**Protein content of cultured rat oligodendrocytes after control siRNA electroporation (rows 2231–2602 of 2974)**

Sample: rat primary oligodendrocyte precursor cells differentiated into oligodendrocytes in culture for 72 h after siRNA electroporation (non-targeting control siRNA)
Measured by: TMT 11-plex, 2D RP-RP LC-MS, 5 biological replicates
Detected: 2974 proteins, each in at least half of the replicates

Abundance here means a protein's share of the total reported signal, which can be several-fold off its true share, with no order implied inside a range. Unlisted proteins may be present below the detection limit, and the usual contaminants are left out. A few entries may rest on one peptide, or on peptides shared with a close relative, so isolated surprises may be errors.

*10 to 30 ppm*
gene,protein_name
Abcb6,ATP-binding cassette sub-family B member 6
Abtb2,Ankyrin repeat and BTB/POZ domain-containing protein 2
Acbd6,Acyl-CoA-binding domain-containing protein 6
Actl6b,Actin-like protein 6B
Add2,Beta-adducin
Adgrg1,Adhesion G-protein coupled receptor G1
Adgrl3,Adhesion G protein-coupled receptor L3
Akap12,A-kinase anchor protein 12
Akt3,RAC-gamma serine/threonine-protein kinase
Alg13,UDP-N-acetylglucosamine transferase subunit ALG13
Als2,Alsin
Ampd3,AMP deaminase 3
Anxa5,Annexin A5
Ap3m2,AP-3 complex subunit mu-2
Arfrp1,ADP-ribosylation factor-related protein 1
Arhgef11,Rho guanine nucleotide exchange factor 11
Arhgef37,Rho guanine nucleotide exchange factor 37
Arl14ep,ARL14 effector protein
Arl2bp,ADP-ribosylation factor-like protein 2-binding protein
Arrb1,Beta-arrestin-1
Atp6ap2,Renin receptor
Atp9b,Probable phospholipid-transporting ATPase IIB
Aup1,Lipid droplet-regulating VLDL assembly factor AUP1
Bcr,Breakpoint cluster region protein
Bloc1s1,Biogenesis of lysosome-related organelles complex 1 subunit 1
Bloc1s2,Biogenesis of lysosome-related organelles complex-1 subunit 2
Bysl,Bystin
Cacna1i,Voltage-dependent T-type calcium channel subunit alpha-1I
Camk1,Calcium/calmodulin-dependent protein kinase type 1
Ccdc86,Coiled-coil domain-containing protein 86
Ccdc90b,"Coiled-coil domain-containing protein 90B, mitochondrial"
Ccndbp1,Cyclin-D1-binding protein 1
Cdc27,Cell division cycle protein 27 homolog
Cdc42ep2,Cdc42 effector protein 2
Cdk9,Cyclin-dependent kinase 9
Cdyl,Chromodomain Y-like protein
Celf2,CUGBP Elav-like family member 2
Cend1,Cell cycle exit and neuronal differentiation protein 1
Cfap36,Cilia- and flagella-associated protein 36
Cib1,Calcium and integrin-binding protein 1
Ckmt1,"Creatine kinase U-type, mitochondrial"
Clstn1,Calsyntenin-1
Cmss1,Protein CMSS1
Coq5,"2-methoxy-6-polyprenyl-1,4-benzoquinol methylase, mitochondrial"
Cpe,Carboxypeptidase E
Cr1l,Complement component receptor 1-like protein
Crebbp,Histone lysine acetyltransferase CREBBP
Cript,Cysteine-rich PDZ-binding protein
Crot,Peroxisomal carnitine O-octanoyltransferase
Crtc1,CREB-regulated transcription coactivator 1
Cst3,Cystatin-C
Ctu2,Cytoplasmic tRNA 2-thiolation protein 2
Cuta,Protein CutA
Cxadr,Coxsackievirus and adenovirus receptor homolog
Daglb,Diacylglycerol lipase-beta
Dars2,"Aspartate--tRNA ligase, mitochondrial"
Derpc,Decreased expression in renal and prostate cancer protein
Dgkz,Diacylglycerol kinase zeta
Dhx40,Probable ATP-dependent RNA helicase DHX40
Diaph1,Protein diaphanous homolog 1
Dnajb6,DnaJ homolog subfamily B member 6
Dph2,2-(3-amino-3-carboxypropyl)histidine synthase subunit 2
Dpp6,A-type potassium channel modulatory protein DPP6
Dpysl5,Dihydropyrimidinase-related protein 5
Dstyk,Dual serine/threonine and tyrosine protein kinase
Dtnb,Dystrobrevin beta
Dym,Dymeclin
Dync2h1,Cytoplasmic dynein 2 heavy chain 1
Eif2ak3,Eukaryotic translation initiation factor 2-alpha kinase 3
Elp2,Elongator complex protein 2
Elp5,Elongator complex protein 5
Epb41l5,Band 4.1-like protein 5
Fam107b,Protein FAM107B
Fam234b,Protein FAM234B
Fbxo30,F-box only protein 30
Fem1b,Protein fem-1 homolog B
Fgfr1,Fibroblast growth factor receptor 1
Fut11,GDP-fucose protein O-fucosyltransferase 4
Galnt1,Polypeptide N-acetylgalactosaminyltransferase 1
Gdap2,Ganglioside-induced differentiation-associated-protein 2
Get1,Guided entry of tail-anchored proteins factor 1
Gfm2,"Ribosome-releasing factor 2, mitochondrial"
Gpam,"Glycerol-3-phosphate acyltransferase 1, mitochondrial"
Gpr108,Protein GPR108
Grik2,"Glutamate receptor ionotropic, kainate 2"
Grk2,Beta-adrenergic receptor kinase 1
Gstm7,Glutathione S-transferase Mu 7
Gtpbp3,"5-taurinomethyluridine-[tRNA] synthase subunit GTPB3, mitochondrial"
Gusb,Beta-glucuronidase
Hax1,HCLS1-associated protein X-1
Hdac3,Histone deacetylase 3
Heatr6,HEAT repeat-containing protein 6
Hpcal1,Hippocalcin-like protein 1
Hs3st1,Heparan sulfate glucosamine 3-O-sulfotransferase 1
Ikbip,Inhibitor of nuclear factor kappa-B kinase-interacting protein
Ikbkb,Inhibitor of nuclear factor kappa-B kinase subunit beta
Itm2b,Integral membrane protein 2B
Jmjd6,Bifunctional arginine demethylase and lysyl-hydroxylase JMJD6
Jpt1,Jupiter microtubule associated homolog 1
Kif15,Kinesin-like protein KIF15
Kif1c,Kinesin-like protein KIF1C
Kpna1,Importin subunit alpha-5
Kti12,Protein KTI12 homolog
Ldlrap1,Low density lipoprotein receptor adapter protein 1
Lrrc41,Leucine-rich repeat-containing protein 41
Lrrc8d,Volume-regulated anion channel subunit LRRC8D
Lsg1,Large subunit GTPase 1 homolog
Lxn,Latexin
Lyar,Cell growth-regulating nucleolar protein
Macrod1,ADP-ribose glycohydrolase MACROD1
Maged1,Melanoma-associated antigen D1
Magt1,Dolichyl-diphosphooligosaccharide--protein glycosyltransferase subunit MAGT1
Map3k11,Mitogen-activated protein kinase kinase kinase 11
Mapk7,Mitogen-activated protein kinase 7
Mapk9,Mitogen-activated protein kinase 9
Mat2b,Methionine adenosyltransferase 2 subunit beta
Mavs,Mitochondrial antiviral-signaling protein
Mcl1,Induced myeloid leukemia cell differentiation protein Mcl-1 homolog
Mcm6,DNA replication licensing factor MCM6
Med20,Mediator of RNA polymerase II transcription subunit 20
Mettl18,Histidine protein methyltransferase 1 homolog
Mgat2,"Alpha-1,6-mannosyl-glycoprotein 2-beta-N-acetylglucosaminyltransferase"
Mllt11,Protein AF1q
Mre11,Double-strand break repair protein MRE11
Mrfap1,MORF4 family-associated protein 1
Mrpl23,Large ribosomal subunit protein uL23m
Mrpl38,Large ribosomal subunit protein mL38
Mrpl40,Large ribosomal subunit protein mL40
Mtfr1l,Mitochondrial fission regulator 1-like
Mtmr12,Myotubularin-related protein 12
Mtmr6,"Phosphatidylinositol-3,5-bisphosphate 3-phosphatase MTMR6"
Myo1c,Unconventional myosin-Ic
Myo1e,Unconventional myosin-Ie
Naf1,H/ACA ribonucleoprotein complex non-core subunit NAF1
Nagk,N-acetyl-D-glucosamine kinase
Nanp,N-acylneuraminate-9-phosphatase
Ndst1,Bifunctional heparan sulfate N-deacetylase/N-sulfotransferase 1
Ndufa11,NADH dehydrogenase [ubiquinone] 1 alpha subcomplex subunit 11
Ndufaf3,NADH dehydrogenase [ubiquinone] 1 alpha subcomplex assembly factor 3
Ndufaf4,NADH dehydrogenase [ubiquinone] 1 alpha subcomplex assembly factor 4
Ndufaf5,"Arginine-hydroxylase NDUFAF5, mitochondrial"
Neu1,Sialidase-1
Nfatc2ip,NFATC2-interacting protein
Nfia,Nuclear factor 1 A-type
Nfs1,Cysteine desulfurase
Nif3l1,NIF3-like protein 1
Nifk,MKI67 FHA domain-interacting nucleolar phosphoprotein
Nkap,NF-kappa-B-activating protein
Noc4l,Nucleolar complex protein 4 homolog
Nol3,Nucleolar protein 3
Notch1,Neurogenic locus notch homolog protein 1
Nptn,Neuroplastin
Nudt1,Oxidized purine nucleoside triphosphate hydrolase
Numbl,Numb-like protein
Optn,Optineurin
Ostc,Oligosaccharyltransferase complex subunit OSTC
Oxr1,Oxidation resistance protein 1
P3h1,Prolyl 3-hydroxylase 1
Pacc1,Proton-activated chloride channel
Pak3,Serine/threonine-protein kinase PAK 3
Pank4,4'-phosphopantetheine phosphatase
Pard3,Partitioning defective 3 homolog
Parl,"Presenilin-associated rhomboid-like protein, mitochondrial"
Pcp4,Calmodulin regulator protein PCP4
Pdcd2,Programmed cell death protein 2
Pde4dip,Myomegalin
Pdlim4,PDZ and LIM domain protein 4
Pdrg1,p53 and DNA damage-regulated protein 1
Pex5,Peroxisomal targeting signal 1 receptor
Phf20l1,PHD finger protein 20-like protein 1
Phlda3,Pleckstrin homology-like domain family A member 3
Phrf1,PHD and RING finger domain-containing protein 1
Pi4ka,Phosphatidylinositol 4-kinase alpha
Pigu,GPI-anchor transamidase component PIGU
Pigx,"GPI alpha-1,4-mannosyltransferase I, stabilizing subunit"
Pih1d1,PIH1 domain-containing protein 1
Pik3r2,Phosphatidylinositol 3-kinase regulatory subunit beta
Pkn1,Serine/threonine-protein kinase N1
Plcg1,"1-phosphatidylinositol 4,5-bisphosphate phosphodiesterase gamma-1"
Pnpla2,Patatin-like phospholipase domain-containing protein 2
Pole3,DNA polymerase epsilon subunit 3
Polr1a,DNA-directed RNA polymerase I subunit RPA1
Polr2g,DNA-directed RNA polymerase II subunit RPB7
Pomt1,Protein O-mannosyl-transferase 1
Pon2,Serum paraoxonase/arylesterase 2
Ppp1r14b,Protein phosphatase 1 regulatory subunit 14B
Ppp2cb,Serine/threonine-protein phosphatase 2A catalytic subunit beta isoform
Ppp3cb,Serine/threonine-protein phosphatase 2B catalytic subunit beta isoform
Ppt1,Palmitoyl-protein thioesterase 1
Prkaca,cAMP-dependent protein kinase catalytic subunit alpha
Prkar2b,cAMP-dependent protein kinase type II-beta regulatory subunit
Prkcz,Protein kinase C zeta type
Prorp,Mitochondrial ribonuclease P catalytic subunit
Prpsap1,Phosphoribosyl pyrophosphate synthase-associated protein 1
Ptbp3,Polypyrimidine tract-binding protein 3
Ptp4a2,Protein tyrosine phosphatase type IVA 2
Ptpra,Receptor-type tyrosine-protein phosphatase alpha
Ptpre,Receptor-type tyrosine-protein phosphatase epsilon
Ptprf,Receptor-type tyrosine-protein phosphatase F
Q6AXM9,RNA ligase 1
Q6P6G2,Bombesin receptor-activated protein C6orf89 homolog
Rab13,Ras-related protein Rab-13
Rab28,Ras-related protein Rab-28
Rad50,DNA repair protein RAD50
Rassf2,Ras association domain-containing protein 2
Rbm42,RNA-binding protein 42
Rcbtb2,RCC1 and BTB domain-containing protein 2
Rcor2,REST corepressor 2
Retreg1,Reticulophagy regulator 1
Rfc2,Replication factor C subunit 2
Rffl,E3 ubiquitin-protein ligase rififylin
Rnf114,E3 ubiquitin-protein ligase RNF114
Rrm2,Ribonucleoside-diphosphate reductase subunit M2
Rrp8,Ribosomal RNA-processing protein 8
Scap,Sterol regulatory element-binding protein cleavage-activating protein
Serpinb1a,Leukocyte elastase inhibitor A
Sgf29,SAGA-associated factor 29
Sgpp1,Sphingosine-1-phosphate phosphatase 1
Sgsm3,Small G protein signaling modulator 3
Sh2b1,SH2B adapter protein 1
Shtn1,Shootin-1
Sipa1l2,Signal-induced proliferation-associated 1-like protein 2
Slc25a51,Mitochondrial nicotinamide adenine dinucleotide transporter SLC25A51
Slc29a3,Equilibrative nucleoside transporter 3
Slc30a1,Proton-coupled zinc antiporter SLC30A1
Slc30a7,Zinc transporter 7
Slc39a3,Zinc transporter ZIP3
Slc4a10,Sodium-driven chloride bicarbonate exchanger
Slc7a1,High affinity cationic amino acid transporter 1
Smad9,Mothers against decapentaplegic homolog 9
Smarcd2,SWI/SNF-related matrix-associated actin-dependent regulator of chromatin subfamily D member 2
Smn1,Survival motor neuron protein
Smndc1,Survival of motor neuron-related-splicing factor 30
Smpd2,Sphingomyelin phosphodiesterase 2
Smyd2,N-lysine methyltransferase SMYD2
Snapin,SNARE-associated protein Snapin
Spg21,Maspardin
Ssr3,Translocon-associated protein subunit gamma
Stn1,CST complex subunit STN1
Stx17,Syntaxin-17
Stx18,Syntaxin-18
Sugp1,SURP and G-patch domain-containing protein 1
Sumo3,Small ubiquitin-related modifier 3
Swi5,DNA repair protein SWI5 homolog
Szrd1,SUZ RNA-binding domain-containing
Tab2,TGF-beta-activated kinase 1 and MAP3K7-binding protein 2
Tamm41,"Phosphatidate cytidylyltransferase, mitochondrial"
Tax1bp1,Tax1-binding protein 1 homolog
Tax1bp3,Tax1-binding protein 3
Tcf12,Transcription factor 12
Tdrd7,Tudor domain-containing protein 7
Terf2ip,Telomeric repeat-binding factor 2-interacting protein 1
Tesk2,Dual specificity testis-specific protein kinase 2
Thoc1,THO complex subunit 1
Thoc6,THO complex subunit 6 homolog
Timm17a,Mitochondrial import inner membrane translocase subunit Tim17-A
Tm9sf1,Transmembrane 9 superfamily member 1
Tmem106b,Transmembrane protein 106B
Tmem11,"Transmembrane protein 11, mitochondrial"
Tmem163,Transmembrane protein 163
Tmem41b,Transmembrane protein 41B
Tnk2,Activated CDC42 kinase 1
Tor1a,Torsin-1A
Tor1aip2,Torsin-1A-interacting protein 2
Tor3a,Torsin-3A
Tpst1,Protein-tyrosine sulfotransferase 1
Trappc1,Trafficking protein particle complex subunit 1
Trim13,E3 ubiquitin-protein ligase TRIM13
Tsc1,Hamartin
Tsc2,Tuberin
Tspan31,Tetraspanin-31
Ttc19,"Tetratricopeptide repeat protein 19, mitochondrial"
Txnrd2,"Thioredoxin reductase 2, mitochondrial"
Tyro3,Tyrosine-protein kinase receptor TYRO3
Unc5c,Netrin receptor UNC5C
Uqcrh,"Cytochrome b-c1 complex subunit 6, mitochondrial"
Urod,Uroporphyrinogen decarboxylase
Usp11,Ubiquitin carboxyl-terminal hydrolase 11
Utp3,Something about silencing protein 10
Vamp2,Vesicle-associated membrane protein 2
Vamp3,Vesicle-associated membrane protein 3
Vma12,Vacuolar ATPase assembly protein VMA12
Wdr45,WD repeat domain phosphoinositide-interacting protein 4
Wrnip1,ATPase WRNIP1
Zfand6,AN1-type zinc finger protein 6
Zfyve27,Protrudin
Zhx2,Zinc fingers and homeoboxes protein 2
Znf24,Zinc finger protein 24
Znf830,Zinc finger protein 830

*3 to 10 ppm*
gene_name,description
Aagab,Alpha- and gamma-adaptin-binding protein p34
Aars2,"Alanine--tRNA ligase, mitochondrial"
Adam17,Disintegrin and metalloproteinase domain-containing protein 17
Adcy6,Adenylate cyclase type 6
Apc,Adenomatous polyposis coli protein
Arg2,"Arginase-2, mitochondrial"
Atg5,Autophagy protein 5
Atg9a,Autophagy-related protein 9A
Atrx,Transcriptional regulator ATRX
Bmpr1a,Bone morphogenetic protein receptor type-1A
Brcc3,Lys-63-specific deubiquitinase BRCC36
Brsk2,Serine/threonine-protein kinase BRSK2
Cdk16,Cyclin-dependent kinase 16
Cds2,Phosphatidate cytidylyltransferase 2
Cntfr,Ciliary neurotrophic factor receptor subunit alpha
Cplx2,Complexin-2
Ctbs,Di-N-acetylchitobiase
Cyb5r1,NADH-cytochrome b5 reductase 1
Ddx52,Probable ATP-dependent RNA helicase DDX52
Dhps,Deoxyhypusine synthase
Dnal1,Dynein axonemal light chain 1
Dr1,Protein Dr1
Drap1,Dr1-associated corepressor
Dusp7,Dual specificity protein phosphatase 7
Elovl6,Very long chain fatty acid elongase 6
Eps8,Epidermal growth factor receptor kinase substrate 8
Esyt1,Extended synaptotagmin-1
Fahd1,"Oxaloacetate tautomerase FAHD1, mitochondrial"
Flcn,Folliculin
Gmfg,Glia maturation factor gamma
Gorasp1,Golgi reassembly-stacking protein 1
Gtf2a1,Transcription initiation factor IIA subunit 1
Hras,GTPase HRas
Hsd17b8,(3R)-3-hydroxyacyl-CoA dehydrogenase
Ikbkg,NF-kappa-B essential modulator
Jak2,Tyrosine-protein kinase JAK2
Kl,Klotho
Kxd1,KxDL motif-containing protein 1
Kyat3,Kynurenine--oxoglutarate transaminase 3
Lin7a,Protein lin-7 homolog A
Madd,MAP kinase-activating death domain protein
Maea,E3 ubiquitin-protein transferase MAEA
Manba,Beta-mannosidase
Med4,Mediator of RNA polymerase II transcription subunit 4
Mgat1,"Alpha-1,3-mannosyl-glycoprotein 2-beta-N-acetylglucosaminyltransferase"
Mitf,Microphthalmia-associated transcription factor
Mrps15,Small ribosomal subunit protein uS15m
Mtmr3,"Phosphatidylinositol-3,5-bisphosphate 3-phosphatase MTMR3"
Ncs1,Neuronal calcium sensor 1
Nob1,RNA-binding protein NOB1
Nr2f2,COUP transcription factor 2
Paat,ATPase PAAT
Pag1,Phosphoprotein associated with glycosphingolipid-enriched microdomains 1
Pbxip1,Pre-B-cell leukemia transcription factor-interacting protein 1
Pdcl,Phosducin-like protein
Pfkfb4,"6-phosphofructo-2-kinase/fructose-2,6-bisphosphatase 4"
Polr3c,DNA-directed RNA polymerase III subunit RPC3
Ppfia3,Liprin-alpha-3
Prickle1,Prickle-like protein 1
Psrc1,Proline/serine-rich coiled-coil protein 1
Ptdss1,Phosphatidylserine synthase 1
Ptpn2,Tyrosine-protein phosphatase non-receptor type 2
Q6AY72,UPF0449 protein C19orf25 homolog
Rabif,Guanine nucleotide exchange factor MSS4
Rlc-a,Myosin regulatory light chain RLC-A
Rrs1,Ribosome biogenesis regulatory protein homolog
Rxrb,Retinoic acid receptor RXR-beta
Scn10a,Sodium channel protein type 10 subunit alpha
Sh3gl2,Endophilin-A1
Sh3kbp1,SH3 domain-containing kinase-binding protein 1
Slc6a9,Sodium- and chloride-dependent glycine transporter 1
Spr,Sepiapterin reductase
Srebf2,Sterol regulatory element-binding protein 2
Sts,Steryl-sulfatase
Tarbp2,RISC-loading complex subunit TARBP2
Tecpr1,Tectonin beta-propeller repeat-containing protein 1
Tfb1m,"Dimethyladenosine transferase 1, mitochondrial"
Tm7sf3,Transmembrane 7 superfamily member 3
Trmt1l,tRNA (guanine(27)-N(2))-dimethyltransferase
Ubap1,Ubiquitin-associated protein 1
Utp15,U3 small nucleolar RNA-associated protein 15 homolog
Vamp1,Vesicle-associated membrane protein 1
Vsnl1,Visinin-like protein 1